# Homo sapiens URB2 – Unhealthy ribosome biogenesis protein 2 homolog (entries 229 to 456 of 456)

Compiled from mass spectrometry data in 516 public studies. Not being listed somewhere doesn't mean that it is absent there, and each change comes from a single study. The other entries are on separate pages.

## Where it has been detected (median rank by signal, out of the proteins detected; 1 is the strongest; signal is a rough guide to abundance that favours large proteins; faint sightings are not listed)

Ewing sarcoma cells | #3800 of 7300 (1 study)
AML cells | #3400 of 5800 (4 studies, 940 to 3800)
MelJuSo cells | #3600 of 6700 (1 study)
KCNR cells | #4200 of 8700 (1 study)
PEO1 cells | #3500 of 6300 (1 study)
SK-N-BE(2) cells (Homo sapiens with Human alphaherpesvirus 3) | #3300 of 5600 (1 study)
Caco-2 cells (Homo sapiens with Severe acute respiratory syndrome coronavirus 2) | #3900 of 7400 (1 study)
liver sinusoidal endothelial cells | #3700 of 6800 (1 study)
VCaP cells | #3800 of 7100 (1 study)
THP-1 cells | #3500 of 6100 (9 studies, middle half 2400 to 3800)
valve interstitial cells | #3900 of 7600 (1 study)
skin tumor | #3600 of 6500 (1 study)
Caco-2 cells | #3900 of 7400 (1 study)
giant cell tumor of bone cells | #3800 of 7000 (1 study)
pluripotent stem cells | #3400 of 5600 (1 study)
HUVEC-CS cells | #3500 of 5900 (1 study)
osteosarcoma cells | #3900 of 7100 (1 study)
SEM cells | #4200 of 8100 (1 study)
prostate cancer cells | #4200 of 8400 (2 studies, 4200 to 4300)
CD34+ hematopoietic stem/progenitor cells | #3900 of 7000 (1 study)
RCC4 cells | #3700 of 6300 (1 study)
AGS cells | #3800 of 6500 (2 studies, 2900 to 4600)
leukemic stem/progenitor cells | #4200 of 7800 (1 study)
Calu-3 cells (Homo sapiens with Severe acute respiratory syndrome coronavirus 2) | #4100 of 7400 (3 studies, 3700 to 4700)
embryoid bodies | #4000 of 7200 (1 study)
Burkitt lymphoma tumor | #3300 of 4900 (1 study)
OV81.2 cells | #4000 of 7200 (1 study)
WM239A cells | #4000 of 7200 (1 study)
Mast97 cells | #4400 of 8700 (1 study)
endothelial colony forming cells | #4400 of 8300 (1 study)
cholangiocytes | #4100 of 7500 (1 study)
bone marrow mesenchymal stem cells | #4000 of 7100 (1 study)
SW1990 cells | #4100 of 7000 (1 study)
lymphoma cell lines | #4700 of 9100 (1 study)
neural progenitor cells | #4200 of 7500 (2 studies, 3900 to 4600)
MAST109 cells | #4600 of 8700 (1 study)
Huh7 cells (Homo sapiens with SARS coronavirus) | #3900 of 6500 (1 study)
HFFF-TERT fibroblasts | #4100 of 6900 (2 studies, 3900 to 4200)
PANC-1 cells | #4200 of 7500 (4 studies, 3100 to 4800)
SET-2 cells | #3800 of 5900 (1 study)
HFFF-TERT fibroblasts (Homo sapiens with Vaccinia virus) | #4100 of 6900 (2 studies)
HUVEC | #4300 of 7500 (4 studies, 3600 to 5000)
NCI-H2030 cells | #3900 of 6200 (1 study)
NCI-H292 cells | #3800 of 6000 (1 study)
SK-N-BE(2) cells | #4000 of 6600 (2 studies, 3100 to 5000)
lentoid bodies | #4600 of 8700 (1 study)
NCI-H660 cells | #4900 of 9500 (1 study)
HFFF2 cells (Homo sapiens with Human betaherpesvirus 5) | #4200 of 6800 (1 study)
Ishikawa cells | #4200 of 6800 (1 study)
PL-21 cells | #3900 of 5700 (1 study)
hESC-derived organoids | #4300 of 7200 (1 study)
THP-1 macrophages | #4100 of 6300 (2 studies, 3600 to 4500)
DAOY cells | #4300 of 7000 (1 study)
enteroids | #4100 of 6300 (1 study)
glioblastoma cells | #4800 of 8700 (2 studies, 3400 to 6300)
SKOV3-IP1 cells | #4100 of 6300 (1 study)
osteoblasts | #4400 of 7100 (1 study)
brain endothelial cells | #4800 of 8500 (1 study)
MFM223 and MDA-MB-231 cells | #4400 of 6900 (1 study)
SaOS-2 cells | #4400 of 7000 (1 study)
hepatic stellate cells | #4300 of 6400 (1 study)
OECM-1 cells | #4400 of 6700 (1 study)
mammary xenograft tumor (Homo sapiens with Mus musculus) | #4800 of 8300 (1 study)
mesangial cells | #4400 of 6800 (1 study)
THP-1 macrophages (Homo sapiens with Vaccinia virus) | #4600 of 7200 (1 study)
patient-derived tumoroids | #4400 of 6600 (1 study)
aortic endothelial cells | #5000 of 8600 (1 study)
A549-hACE2 cells (Homo sapiens with Severe acute respiratory syndrome coronavirus 2) | #4500 of 6700 (1 study)
lung endothelial cells | #5000 of 8500 (1 study)
fibroblasts (Homo sapiens with Murine respirovirus) | #4700 of 7300 (1 study)
kidney endothelial cells | #5100 of 8500 (1 study)
HFFF-TERT fibroblasts (Homo sapiens with Human betaherpesvirus 5) | #4600 of 7000 (2 studies, 3800 to 5400)
IMR-90 cells | #4800 of 7500 (1 study)
A549-hACE2 cells | #4500 of 6700 (1 study)
pancreas | #4400 of 6400 (1 study)
liver metastasis | #4600 of 7000 (1 study)
foreskin fibroblasts | #4700 of 7200 (1 study)
QBI-293 cells | #4600 of 7000 (1 study)
induced neurons | #4900 of 7600 (3 studies, 2900 to 5200)
LNCaP AI cells | #4600 of 6700 (1 study)
ovarian tumor | #4700 of 6800 (2 studies, 4400 to 4900)
cardiac endothelial cells | #5200 of 8400 (1 study)
HFFF2 cells | #4600 of 6700 (1 study)
medulloblastoma | #5000 of 7700 (2 studies, 4600 to 5400)
COR-L24 cells | #5300 of 8500 (1 study)
skin organoid epidermis | #4800 of 7100 (1 study)
iPSC-derived astrocytes (Homo sapiens with JC polyomavirus) | #5000 of 7600 (1 study)
retinal pigment epithelium | #5000 of 7100 (1 study)
iPSC-derived dopaminergic neurons | #5600 of 8800 (1 study)
blood outgrowth endothelial cells | #5400 of 8300 (1 study)
liver endothelial cells | #5500 of 8400 (1 study)
medulloblastoma tumor | #5500 of 8300 (1 study)
lung | #6400 of 9800 (2 studies, 5300 to 7400)

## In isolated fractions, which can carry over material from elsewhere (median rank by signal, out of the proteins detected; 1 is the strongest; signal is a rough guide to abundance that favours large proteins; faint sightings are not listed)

RPE1 cells, chromatin | #420 of 4600 (1 study)
Huh7 cells, nucleus | #470 of 4200 (1 study)
HCT116 cells, nucleus | #610 of 4700 (1 study)
HAP1 cells, nucleus | #440 of 2400 (1 study)
H1299 cells, nuclear inclusions | #570 of 3300 (1 study)
HEK293 cells, Sarkosyl-soluble fraction | #670 of 3300 (1 study)
HEK293T cells, microsomes | #950 of 6400 (1 study)
KBM-7 cells, chromatin | #680 of 3200 (1 study)
HEK293 cells, chromatin | #850 of 4500 (1 study)
metastatic melanoma tissue, extracellular vesicles | #1000 of 6000 (1 study)
AMO-1 cells, cell surface | #890 of 3300 (1 study)
U2OS cells, chromatin | #1000 of 4400 (2 studies, 720 to 1400)
foreskin fibroblasts, nucleus | #1100 of 4500 (1 study)

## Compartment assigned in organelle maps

nucleus | NCI-H1568 cells, NCI-H1975 cells, NCI-H2009 cells, NCI-H727 cells, Flp-In 293 cells, U2OS cells, iNeurons
nucleus, including nucleolus | HCC827 cells, MCF7 cells, NCI-H322 cells, U251 cells

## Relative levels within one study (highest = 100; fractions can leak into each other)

HCC2157 cells 100, HCC1599 cells 85, MDA-MB-468 cells 60, MDA-MB-231 cells 60, down to MDA-MB-453 cells 46
HL-60 cells 100, Kasumi-1 cells 68, ML-2 cells 64, KG-1 cells 62, down to PL-21 cells 21
KYSE-270 cells 100, SU.86.86 cells 57, COR-L24 cells 10, TT cells 5
SK-BR-3 cells membranes 100, PNT2 cells membranes 70
induced pluripotent stem cells 100, iPSC-derived endothelial cells 26, HUVEC 25
HCT116 cells 100, HEK293T cells 92, U2OS cells 69, RPE1 cells 45
Jurkat cells 100, SK-MEL-2 cells 76, BLM cells 66, NCI-H1975 cells 65, down to MCF7 cells 49
MIA PaCa-2 cells 100, Panc 10.05 cells 64, AsPC-1 cells 54, PANC-1 cells 43, down to SW1990 cells 25
fractions of neural stem cells: nucleus 100, whole 54, cytosol 38
MDA-MB-231 cells mitochondria 100, T47D cells mitochondria 7, MCF-12F cells mitochondria 4

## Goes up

human A1847 ovarian cancer cells | thalidomide-degrader-resistant vs parental | 2x (n=4)
primary B cells isolated from human peripheral blood and cultured | EBV infection (2 days) vs uninfected | 1.6x (n=3)
primary B cells isolated from human peripheral blood and cultured | EBV infection (4 days) vs uninfected | 1.7x (n=3)
primary B cells isolated from human peripheral blood and cultured | EBV infection (7 days) vs uninfected | 1.5x (n=3)
primary B cells isolated from human peripheral blood and cultured | EBV infection (14 days) vs uninfected | 1.4x (n=3)
laser-microdissected epithelial cells from human fallopian tube lesions and high-grade serous carcinoma | STIL vs FOXJ1-negative epithelium | 1.5x (n=8)
laser-microdissected epithelial cells from human fallopian tube lesions and high-grade serous carcinoma | invasive carcinoma vs FOXJ1-negative epithelium | 2x (n=6)
crude chromatin fraction of human HEK293 cells | heat shock vs control | 1.6x (n=3)
crude chromatin fraction of human HEK293 cells | heat shock followed by recovery vs control | 1.6x (n=3)
human HMC3 microglial cells | narciclasine (24 h) vs DMSO | 1.7x (n=3)
human induced pluripotent stem cells 201B7 vs human dermal fibroblasts HDF1388 in culture | iPSC 201B7 vs parental dermal fibroblasts | 5x (n=3)
human LM3 hepatocellular carcinoma cells | MALAT1 knockdown vs negative control | 2.4x (n=3)
IL-2 expanded human MAIT cells isolated from blood and cultured | stimulation (anti-CD3/CD28, IL-12, IL-18, 18 h) vs IL-2 only | 1.5x (n=4)
human PANC-1 pancreatic cancer cells | PRLX-93936 (500 nM, 10 h) vs DMSO | 1.6x (n=3)

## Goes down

human 22Rv1 prostate cancer cells vs human RWPE-1 benign prostate epithelial cells | 22Rv1 prostate cancer cells vs benign RWPE-1 cells, both in MEM | 1.7x (n=3)
human A375 melanoma cells | A922500 (DGAT1 inhibitor, 72 h) vs untreated | 1.6x (n=3)
human A375 melanoma cells | gemcitabine (20 nM, 24 h) vs untreated | 1.6x (n=3)
human A375 melanoma cells | vemurafenib (24 h) vs untreated | 1.6x (n=3)
human CD4+ T cells infected in vitro with wild-type HIV-1 | tazemetostat vs DMSO, wild-type HIV-1 infection | 1.6x (n=6)
differentiated epithelial cells of human colon organoids grown in vitro vs stem cells of human colon organoids grown in vitro | differentiated cells vs stem cells | 1.6x (n=3)
10-week cortical organoids differentiated from human induced pluripotent stem cells vs human induced pluripotent stem cells (UCLiOO017-A-1 line) | cortical organoids (IDMA medium) vs undifferentiated iPSCs | 5.8x (n=3)
human cultured cell line | 17-AAG vs DMSO, in wild-type cells | 2.4x (n=3)
cultured human cells | FBL knockdown vs scrambled control, 48 h | 1.3x (n=3)
embryoid bodies differentiated from human H9 embryonic stem cells vs human H9 embryonic stem cells | embryoid body differentiation vs undifferentiated stem cells | 1.3x (n=3)
FACS-sorted erythroid cells from in vitro differentiation of human CD34+ hematopoietic stem and progenitor cells | polychromatophilic stage vs late basophilic stage | 1.5x (n=4)
human HCC827 lung adenocarcinoma cells | gefitinib-resistant HCC827/GR vs parental HCC827 | 1.5x (n=3)
urea-soluble insoluble fraction of human HEK293 cells transfected with huntingtin exon 1 constructs | Httex1 72Q vs Httex1 16Q | 1.8x (n=3)
human HEK293T cells | chronic heat stress 39 °C for 4 days vs 37 °C, wild type | 1.9x (n=3)
human HEK293T cells | chronic heat stress 39 °C for 1 day vs 37 °C, Hsp90α knockout | 1.5x (n=3)
human HEK293T cells | chronic heat stress 39 °C for 4 days vs 37 °C, Hsp90α knockout | 3.9x (n=3)
human HEK293T cells | chronic heat stress 39 °C for 1 day vs 37 °C, Hsp90β knockout | 1.5x (n=3)
human HEK293T cells | chronic heat stress 39 °C for 4 days vs 37 °C, Hsp90β knockout | 3.2x (n=3)
CD34-positive hematopoietic stem cells from mobilized peripheral blood of healthy donors, expanded in vitro | 14 days on 3D PDMS scaffolds vs day 0 | 2.4x (n=4)
human HL-60 clone 15 cells | sodium butyrate (0.5 mM, 5 days) vs undifferentiated | 2.2x (n=4)
proliferative early-passage human IMR90 lung fibroblasts | DMAG-17 (3 days) vs untreated | 1.8x (n=3)
H9 human embryonic stem cells differentiating into induced neurons by NGN2 induction | day 1 vs day 0 of neuronal differentiation | 1.6x (n=2)
H9 human embryonic stem cells differentiating into induced neurons by NGN2 induction | day 2 vs day 0 of neuronal differentiation | 1.9x (n=2)
H9 human embryonic stem cells differentiating into induced neurons by NGN2 induction | day 4 vs day 0 of neuronal differentiation | 1.8x (n=2)
H9 human embryonic stem cells differentiating into induced neurons by NGN2 induction | day 6 vs day 0 of neuronal differentiation | 2x (n=2); this study has 3 more such comparisons
human iPSC-derived NGN2-induced glial-free excitatory neurons (igNeurons) differentiated from iPSCs | 9 days of differentiation vs undifferentiated iPSCs | 7.7x (n=3)
human iPSC-derived cells carrying doxycycline-inducible NGN2, cultured feeder-free | day 7 of neuronal induction vs undifferentiated iPSCs | 2.7x (n=3)
human iPSC-derived cells carrying doxycycline-inducible NGN2, cultured feeder-free | day 14 of neuronal induction vs undifferentiated iPSCs | 2.1x (n=3)
human iPSC-derived cardiomyocytes | day 60 vs day 5 of maturation, wild type | 2.3x (n=3)
human iPSC-derived endothelial cells vs human induced pluripotent stem cells | iPSC-derived endothelial cells (day 21) vs undifferentiated iPSCs | 3.3x (n=3)
human induced pluripotent stem cells differentiated into keratinocytes in culture | day 17 of differentiation vs day 0 | 2.3x (n=5)
human KOLF2.1J iPSCs differentiated into neurons in culture | day 7 of neuronal differentiation vs undifferentiated iPSCs | 2x (n=5)
human KOLF2.1J iPSCs differentiated into neurons in culture | day 10 of neuronal differentiation vs undifferentiated iPSCs | 3.5x (n=5)
human KOLF2.1J iPSCs differentiated into neurons in culture | day 14 of neuronal differentiation vs undifferentiated iPSCs | 3.9x (n=5)
human KOLF2.1J iPSCs differentiated into neurons in culture | day 21 of neuronal differentiation vs undifferentiated iPSCs | 3.7x (n=5)
human KOLF2.1J iPSCs differentiated into neurons in culture | day 28 of neuronal differentiation vs undifferentiated iPSCs | 5.2x (n=5)
human Ff-I01 iPSCs differentiated into hepatocyte-like cells in 2D culture | day 4 of differentiation vs day 0 iPSCs | 1.4x (n=2)
human Ff-I01 iPSCs differentiated into hepatocyte-like cells in 2D culture | day 13 of differentiation vs day 0 iPSCs | 1.4x (n=3)
human Ff-I01 iPSCs differentiated into hepatocyte-like cells in 2D culture | day 21 of differentiation vs day 0 iPSCs | 1.7x (n=3)
NP-40-soluble proteins of human K562 cells | heat shock (1 h recovery) vs mock shock | 1.5x (n=3)
NP-40-soluble proteins of human K562 cells | heat shock (2 h recovery) vs mock shock | 1.4x (n=3)
lysosomes isolated by Lyso-IP from human K562 CRISPRi cells (total lysosomal extract) | MYLIP knockdown vs non-targeting control | 1.9x (n=3)
lysosomes isolated by Lyso-IP from human K562 CRISPRi cells (total lysosomal extract) | ATP6V1E1 knockdown vs non-targeting control | 3.2x (n=3)
human LNCaP prostate cancer cells vs human RWPE-1 benign prostate epithelial cells | LNCaP prostate cancer cells vs benign RWPE-1 cells, both in MEM | 1.7x (n=3)
human LNCaP cells grown in charcoal-stripped serum medium | 10 nM R1881 vs ethanol vehicle | 1.9x (n=3)
human LUHMES cells differentiated towards neurons in culture | day 15 of differentiation vs day 0, wild type | 5.2x (n=3)
human MCF7 breast cancer cells | STARD7 shRNA knockdown vs control shRNA | 1.7x (n=3)
human MCF7 breast cancer cells | long-term estrogen-deprived (LTED) vs parental, both serum-starved and unstimulated | 1.5x (n=3)
human MDA-MB-231 breast cancer cells | palbociclib (7 days) vs DMSO, in serum-containing medium | 1.4x (n=2)
human MO3.13 oligodendroglial cell line | PMA vs untreated | 1.6x (n=3)
human PANC-1 pancreatic cancer cells | RMC-7977 (168 h) vs DMSO | 1.8x (n=3)
human PaTu-8902 pancreatic cancer cells | 5 uM brequinar (7 days) vs DMSO | 1.4x (n=3)
human PC3 prostate cancer cells vs human RWPE-1 benign prostate epithelial cells | PC3 prostate cancer cells vs benign RWPE-1 cells, both in MEM | 2.5x (n=3)
human RD embryonal rhabdomyosarcoma cells | STAU1 knockdown vs control | 2.4x (n=3)
human ReNcell neural stem cells differentiated into neurons | day 3 vs day 0 of neuronal induction, 2D culture | 1.7x (n=2)
human ReNcell neural stem cells differentiated into neurons | day 8 vs day 0 of neuronal induction, 2D culture | 2x (n=2)
human ReNcell neural stem cells differentiated into neurons | day 18 vs day 0 of neuronal induction, 2D culture | 1.8x (n=2)
human ReNcell neural stem cells differentiated into neurons | day 3 vs day 0 of neuronal induction, 3D culture | 1.4x (n=2)
human RPE1 cells arrested in G1 with palbociclib | palbociclib 6 days vs 2 days | 1.5x (n=3)
human RPE1 cells arrested in G1 with palbociclib | palbociclib alone (enlarged) vs palbociclib plus Torin1 for 6 days | 1.3x (n=3)
human SH-SY5Y neuroblastoma cells | differentiated vs undifferentiated, wild type | 1.8x (n=3)
human SH-SY5Y neuroblastoma cells | retinoic acid then retinoic acid plus TPA in 10% FBS for 6 days vs undifferentiated | 1.7x (n=3)
human SH-SY5Y neuroblastoma cells | retinoic acid in 3% FBS for 6 days vs undifferentiated | 1.7x (n=3)
human naive pluripotent stem cells differentiated in 2D culture toward trophectoderm | 2% DMSO vs N2B27 medium without DMSO | 1.5x

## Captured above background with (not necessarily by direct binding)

StcE E447D mucin pull-downs from human Capan-2 pancreatic cancer cell lysate vs human Capan-2 pancreatic cancer cell lysate | StcE E447D pull-down vs unenriched lysate | 18x (n=3)
streptavidin pull-downs of BioID-labelled proteins from human Flp-In T-REx 293 cells | RPAP3 BioID vs EGFP BioID, with FBS | 2.1x (n=3)
tagged-bait pull-downs from human Flp-In T-REx 293 cells | ADAR1 p110 wild-type bait vs GFP control bait, no interferon | quantified only in p110 WT untreated (n=3)
tagged-bait pull-downs from human Flp-In T-REx 293 cells | ADAR1 p150 wild-type bait vs GFP control bait, no interferon | quantified only in p150 WT untreated (n=2)
tagged-bait pull-downs from human Flp-In T-REx 293 cells | ADAR1 p110 wild-type bait vs GFP control bait, interferon treated | quantified only in p110 WT IFN (n=3)
tagged-bait pull-downs from human Flp-In T-REx 293 cells | ADAR1 p150 wild-type bait vs GFP control bait, interferon treated | quantified only in p150 WT IFN (n=3)
anti-FLAG pull-downs from human Flp-In T-REx HEK293 cells inducibly expressing V5-FLAG-tagged GCase or empty vector | wild-type GCase pull-down vs empty vector control | 5.1x (n=2)
anti-FLAG pull-downs from human Flp-In T-REx HEK293 cells inducibly expressing V5-FLAG-tagged GCase or empty vector | E326K GCase pull-down vs empty vector control | 4.7x (n=2)
anti-FLAG pull-downs from human Flp-In T-REx HEK293 cells inducibly expressing V5-FLAG-tagged GCase or empty vector | L444P GCase pull-down vs empty vector control | 4.9x (n=2)
human HEK293T cells, nucleus proximity-labeling samples | BmTyr with Cu labeling vs untransfected | quantified only in BmTyr Cu (n=3)
anti-GFP co-IPs from human HEK293T cells expressing eGFP-tagged proteins | P525L eGFP-FUS co-IP vs FLAG-eGFP control co-IP | 7.2x (n=3)
anti-GFP chromatin pull-downs from human HEK293T cells with doxycycline-induced GFP-tagged protein | ZBTB11-GFP pull-down vs GFP alone | quantified only in ZBTB11-GFP (n=2)
anti-GFP chromatin pull-downs from human HEK293T cells with doxycycline-induced GFP-tagged protein | ZBTB7A-GFP pull-down vs GFP alone | quantified only in ZBTB7A-GFP (n=2)
anti-HA pull-downs from FBXO31-knockout human HEK293T cells expressing HA-FBXO31(ΔF-box, D334N) vs FBXO31-knockout human HEK293T cells without HA-tagged bait, anti-HA pull-downs | HA-FBXO31(ΔF-box, D334N) pull-down vs no-bait control, untreated cells | quantified only in D334N IP (n=3)
ChIP pull-downs of crosslinked chromatin from human Jurkat cells | MYB ChIP vs IgG ChIP, both dTAG-treated | quantified only in dTAG MYB (n=4)
anti-GFP pull-downs from human K562 cells | GFP-USP7 pull-down vs GFP alone | quantified only in GFP-USP7 (n=3)
His6-tagged bait pull-downs on m-IMAC columns from human MCF-7 cell lysate | His6-Max pull-down vs His6-GFP control pull-down | 3.1x (n=3, technical repeats)
streptavidin pull-downs of biotinylated proteins from human RKO cells expressing TurboID-TRIM52 vs streptavidin pull-downs of biotinylated proteins from human RKO cells expressing TurboID-EGFP | TurboID-TRIM52 pull-down vs TurboID-EGFP pull-down, both with epoxomicin | 3.3x (n=3)
anti-GFP nanobody pull-downs from nuclear extracts of human U2OS cells | YFP-PML pull-down vs wild-type control pull-down, both untreated | 3x (n=4)
anti-GFP nanobody pull-downs from nuclear extracts of human U2OS cells | YFP-PML pull-down vs wild-type control pull-down, both treated with 1 uM arsenic for 2 h | 4.7x (n=4)

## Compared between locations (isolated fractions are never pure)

Homo sapiens CD4+ T cells | nucleus vs cytosol, resting cells | 9.3x higher (n=3)
laser-microdissected epithelial cells from human fallopian tube lesions and high-grade serous carcinoma | FOXJ1-positive vs FOXJ1-negative epithelium | 1.8x lower (n=25)
Homo sapiens | foreskin fibroblasts vs H9 embryonic stem cells | 1.4x lower (n=3)
Homo sapiens | foreskin fibroblasts vs HS980 embryonic stem cells | 1.5x lower (n=3)
Homo sapiens | HepG2 cells vs PH5CH hepatocytes | 1.8x lower (n=3)
Homo sapiens | HUVECs vs iPSCs | 3.8x lower (n=3)
Homo sapiens | liver sinusoidal endothelial cells vs hepatocytes | 5.9x higher (n=3)
human neural stem cells | nucleus vs whole cell input | 1.9x higher (n=4)
human neural stem cells | nucleus vs cytosol | 2.6x higher (n=4)
Homo sapiens | RKO cells vs iPSCs | 1.6x higher (n=3)

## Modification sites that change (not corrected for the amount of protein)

S1140 phosphorylation (Q14146): human RPE-1 retinal pigment epithelial cells | kinase-dead DYRK1A(K188R)-SFB vs wild-type DYRK1A-SFB overexpression | 1.4x higher (n=4)
T455 and/or T459 and/or Y460 phosphorylation (Q14146): human RPE1 epithelial cells | DYRK1B-SFB overexpression (doxycycline, 36 h) vs DYRK1B control line | 1.3x lower (n=2)